== Protein content of rat cerebral cortex one day after sham surgery (1 to 491 of 3929) ==

Right cerebral cortex was taken from adult rats one day after a sham operation for the middle cerebral artery occlusion stroke model. The sham operation exposes the neck arteries without blocking blood flow, so this tissue serves as the uninjured reference. Animals were perfused with cold saline through the heart before the brain was removed. Proteins were separated by SDS-PAGE, cut into gel slices and quantified without labels by LC-MS/MS.

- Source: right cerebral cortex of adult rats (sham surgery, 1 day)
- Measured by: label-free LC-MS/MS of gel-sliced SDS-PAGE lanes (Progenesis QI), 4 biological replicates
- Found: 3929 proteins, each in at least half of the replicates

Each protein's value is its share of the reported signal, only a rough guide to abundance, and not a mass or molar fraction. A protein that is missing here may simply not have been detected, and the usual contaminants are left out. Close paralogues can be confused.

Gene	Abundance (%)
Plp1	2.2
Ywhaz	0.96
Ubb	0.91
Actb	0.8
H4c2	0.76
Slc25a4	0.74
Ppia	0.67
B2RZD6	0.66
Syp	0.65
Atp1a3/Atp4a	0.61
Mdh1	0.61
Ckb	0.58
Vamp2	0.58
Mbp	0.56
Cox6c2/Cox6c1	0.54
Ywhag	0.53
Cfl1	0.52
Ywhae	0.51
Gpm6a	0.51
Vsnl1	0.49
Cox6b1	0.49
Mdh2	0.49
Cend1	0.46
Gnao1	0.43
Dpysl2	0.43
Tpi1	0.43
Slc25a5	0.4
Vdac1	0.4
Pebp1	0.39
Ywhah	0.38
Aldoa	0.38
Atp1a1	0.38
Stxbp1	0.38
Atp5mg	0.38
Ldhb	0.37
Ywhab	0.37
Atp5mf	0.36
Arf5	0.36
Uchl1	0.36
Cox4i1	0.34
Snap25	0.33
Cnp	0.33
Calm1/Calml3	0.32
Rab3a	0.32
Tubb5	0.32
Atp1a2	0.3
Gnb1	0.29
Mt-atp8	0.28
Cltc	0.28
G3V741	0.28
Syn1	0.27
Cox5b	0.27
S100b	0.26
Tubb3	0.26
Stx1b	0.26
Atp5f1a	0.26
H2bc1	0.26
Vdac2	0.25
Pgam1/Pgam2	0.25
Tubb4b	0.25
Tuba4a	0.25
Atp5po	0.25
Camk2a	0.24
Cd81	0.24
Sod1	0.23
Cldn11	0.23
Ldha	0.23
Stx1a	0.23
Cycs	0.23
Stmn1	0.22
Txn	0.22
Ncam1	0.22
Prdx2	0.22
Ywhaq	0.21
Sptan1	0.21
Pkm	0.21
Eno2	0.21
Aco2	0.21
Atp1b1	0.21
Glul	0.21
Atp5f1b	0.21
Fkbp1a	0.2
Nme1	0.2
Arf2	0.2
Atp6v1e1	0.2
Dynll2	0.2
Got2	0.2
Atp5f1c	0.19
Atp5me	0.19
Tppp	0.19
Hspe1	0.19
Atp5f1d	0.19
Syt1	0.19
B4F7C2	0.19
Nsf	0.18
Rac1	0.18
Hnrnpa2b1	0.18
Arhgdia	0.18
Pdhb	0.18
Dnm1	0.18
Rab1A	0.18
Atp6v0a1	0.18
Syngr3	0.18
Ncald	0.17
Gstp1	0.17
USMG5_RAT	0.17
Cs	0.17
Sv2a	0.17
Nme2	0.17
Tubb2a	0.17
Ddt	0.17
M0RCJ9	0.17
Prdx5	0.17
Pfn1	0.16
Map6	0.16
Vdac3	0.16
Atp5pd	0.16
Atp6v0d1	0.15
A0A0G2JV81	0.15
Arpc3	0.15
Ndufa7	0.15
Idh3a	0.15
Eno1	0.15
Pgk1	0.15
Cnrip1	0.15
Atp5pb	0.14
B2RZ72	0.14
Thy1	0.14
Syngr1	0.14
Uqcrfs1	0.14
Ina	0.14
Gnb2	0.14
Prdx4	0.14
Slc1a6	0.14
Cox5a	0.14
Uqcrb	0.14
Atp2b1	0.14
Mog	0.13
Sptbn1	0.13
PHB_RAT	0.13
Mtpn	0.13
Nefl	0.13
Ndufa2	0.13
Mgst3	0.13
Hba1	0.13
Hk1	0.13
Tagln3	0.13
Atp2a2/Atp2a1	0.13
Sirt2	0.13
Ppp3ca	0.13
Syn2	0.13
Apoe	0.13
Hspd1	0.13
Ckmt1	0.12
Gdi1	0.12
Hpca	0.12
Aldoc	0.12
Hsp90aa1	0.12
Atp6v1a	0.12
Atp2b2	0.12
Rab14	0.12
Dbi	0.12
Sod2	0.12
Cisd1	0.12
Mif	0.12
Marcks	0.12
Tnr	0.12
Rab1b	0.12
Tuba1c	0.12
Slc1a2	0.12
Slc25a11	0.12
Sncb	0.12
Mpc1	0.11
Napb	0.11
Eef1a1	0.11
Ube2n	0.11
Ptprz1	0.11
Ndufs3	0.11
A0A0G2K8Q8	0.11
Gng3	0.11
Bcan	0.11
Atp6v1g2	0.11
Sh3gl2	0.11
Rab7a	0.1
Got1	0.1
Uqcrc2	0.1
Crym	0.1
Map1b	0.1
Q5RJN0	0.1
Cyc1	0.1
Rps21	0.1
Map2	0.1
Ca2	0.1
Pacsin1	0.1
Sh3bgrl3	0.1
Park7	0.1
Slc12a5	0.1
Ran/Rasl2-9	0.1
Lasp1	0.1
Cntn1	0.099
Snca	0.098
Ndufb8	0.098
Phb2	0.098
Ndufa13	0.098
Camk2b	0.098
Map1lc3a	0.097
Glud1	0.097
Prdx6	0.096
Nipsnap2	0.096
Slc25a22	0.096
Tmem65	0.096
Crmp1	0.096
Map1a	0.096
Atp6v1b2	0.095
Sptbn2	0.095
A0A0G2K4G3	0.094
Rhob	0.094
Gfap	0.093
Nefh	0.093
Q71DI1	0.093
Ak1	0.093
Atp2b4	0.093
Gpi	0.093
Rtn4	0.092
Pea15	0.092
Mt-co2	0.092
Pfn2	0.091
Pygb/Pygl	0.09
Pfkm	0.089
Gng2	0.089
Gmfb	0.089
Dstn	0.088
D3ZSF3	0.087
Ube2v2	0.086
Clta	0.086
Rpl11	0.086
Ndufv2	0.085
Dld	0.085
Ppp2cal1	0.085
A0A096MJ90	0.084
Tomm22	0.084
Prdx3	0.084
Ndufs8	0.084
Ndufb5	0.083
Idh3B	0.083
Pdha1	0.083
Cdc42	0.083
Rab5c	0.083
Ndufb7	0.083
Otub1	0.082
Csrp1	0.082
Ndrg2	0.082
Nrgn	0.081
Pfkp	0.081
Dync1h1	0.081
D3ZZ21	0.081
Amph	0.08
Capzb	0.08
Septin5	0.079
Dnajc5	0.079
Actg2	0.079
Cplx1	0.079
Dynll1	0.079
Sdhb	0.079
Anxa3	0.079
A0A0G2K4X8	0.079
Ppp2r1a	0.078
Cdipt	0.078
Rps18l3	0.077
Arpc5l	0.077
Capza2	0.077
Rab10	0.077
Sv2b	0.077
Mapre3	0.076
Atp6v1d	0.075
Cotl1	0.075
Rps28	0.075
Qdpr	0.074
Gpm6b	0.074
Rala	0.074
Uba1	0.073
Necap1	0.073
Tst	0.073
Rab5a	0.073
Gap43	0.073
LOC120100542	0.072
Eef1a2	0.072
Ndufb10	0.072
C1qbp	0.072
Tagln	0.071
Apoo	0.071
Napa	0.071
Ap2b1	0.07
Vapa	0.07
Psap	0.07
Rhoa	0.069
Atp6v1f	0.069
Ddah1	0.069
Ndufs1	0.069
Cplx2	0.069
Hras	0.069
Cfl2	0.068
Nipsnap1	0.068
Hnrnpa1	0.068
GRP78_RAT	0.068
Vcp	0.067
Ndufs6	0.067
Myo5a	0.067
Add1	0.067
Gstm4	0.067
ENSRNOG00000065686	0.066
Rps19l3	0.066
Rab11b/Rab11a	0.066
Atp5f1e	0.066
Efhd2	0.066
Rab35	0.065
Slc17a7	0.065
Myl3/Myl1	0.065
Ndufs4	0.065
Arpc2	0.065
Hspa4	0.065
Rps10	0.065
Tpt1	0.065
Slc25a12/Slc25a13	0.065
Ppib	0.065
Hint1	0.065
Pin1	0.064
Septin7	0.064
Ogdh	0.064
Hnrnpu	0.064
Ndufa6	0.064
Ap2a1	0.063
Uqcrc1	0.063
Slc3a2	0.063
Actg1	0.063
Scamp5	0.063
Rab5b	0.063
Fcer1g	0.063
Mtch2	0.063
Ncdn	0.063
Acyp2	0.062
Rpl31	0.062
Nfasc	0.062
Rab2a	0.062
Ndufa3	0.062
Vamp1	0.062
Tpm3	0.062
Suclg1	0.061
Limd2	0.061
Lsamp	0.061
Nptn	0.061
Ndufa12	0.061
Scn2b	0.061
Pdxk	0.061
Pnp	0.06
Kras	0.06
Pcbp2	0.06
Dnm1l	0.06
Actn1	0.06
Ctsd	0.06
Rps16	0.06
Ncan	0.06
Gls	0.059
Rlc-a	0.059
Dlat	0.059
Anxa5	0.059
Nefm	0.058
Rpl15	0.058
Mobp	0.058
Rps3	0.058
Gpd1	0.058
Ndufb9	0.058
Rpl27	0.058
Nudt3	0.057
Snap91	0.057
Cyrib	0.057
Rida	0.057
Prnp	0.057
Rab6b	0.057
Gnai2	0.057
Atp1b2	0.057
Gja1	0.057
Impa1	0.056
Arpc1a	0.056
Hspa9	0.056
Sucla2	0.055
Ap2s1	0.055
Tkt	0.055
Q6PDV6	0.055
Fabp7	0.055
Ndufb4	0.055
Slc2a1	0.055
Ndufa9	0.055
Epb41l1	0.054
Hspa12a	0.054
Cltb	0.054
Matr3	0.054
Slc30a3	0.054
Camkv	0.054
Hpcal4	0.054
Atp6v1c1	0.053
Sri	0.053
Mcu	0.053
Hpcal1	0.053
Hprt1	0.053
Cst3	0.053
Fabp3	0.053
Napg	0.052
Hnrnpk	0.052
Pura	0.052
Immt	0.052
Pvalb	0.052
Sdha	0.052
Dusp3	0.052
Akr1a1/Akr1e2	0.052
Eif4h	0.052
Ykt6	0.051
Arl8b	0.051
Calb1	0.051
Usp5	0.051
Rap2a	0.051
Sfxn1	0.051
Rplp0	0.051
Psma7	0.051
Dpysl3	0.051
Gng7	0.051
Prrt2	0.05
Idh3g	0.05
Cox7a2l	0.05
Synj1	0.05
Ptges3	0.05
Fabp5	0.05
A0A0U1RRV7	0.05
Cd9	0.05
Glrx5	0.05
Rap2b	0.05
Gnai1	0.05
Palm	0.05
Dbn1	0.049
Ndufb3l1	0.049
Hsph1	0.049
Rps7	0.049
Pllp	0.049
Higd1a	0.048
Canx	0.048
Ppp1cb	0.048
Akr1b1	0.048
Gng12	0.048
Ap2m1	0.048
D3ZHX3	0.048
Timm13	0.048
Slc2a3	0.048
A0A0A0MY16	0.048
Cd47	0.048
Tmem109	0.047
Oxct1	0.047
Atp6ap2	0.047
Fis1	0.047
Sfxn3	0.047
Cstb	0.047
Gda	0.047
Arf4	0.047
Psmb4	0.047
Praf2	0.047
Myh10	0.047
Actr2	0.047
Bcas1	0.047
Ndufb11	0.046
Bsn	0.046
Cand1	0.046
Ap2a2	0.046
Eef2	0.046
Slc8a2	0.046
Cmpk1	0.046
Hbb-b1	0.046
Baiap2	0.046
Echs1	0.046
Vim	0.046
Synpr	0.046
Phyhip	0.046
Taldo1	0.045
Gnb5	0.045
Pitpna	0.045
Omg	0.045
Sirpa	0.045
Rap1b	0.045
Ndufa11	0.045
Rpl18	0.045
Reep5	0.045
Ndufa5	0.045
Hsd17b10	0.044

Myelin proteolipid protein leads the list. Presynaptic proteins (synaptophysin, VAMP2, SNAP25, synapsin-1), the neuron-specific Na/K-ATPase alpha-3 subunit and several 14-3-3 isoforms rank high alongside glycolytic and mitochondrial enzymes, as expected for cortex with both grey and white matter. The row listed under Actb carries a POTE ankyrin description because the two share actin peptides; it stands for actin.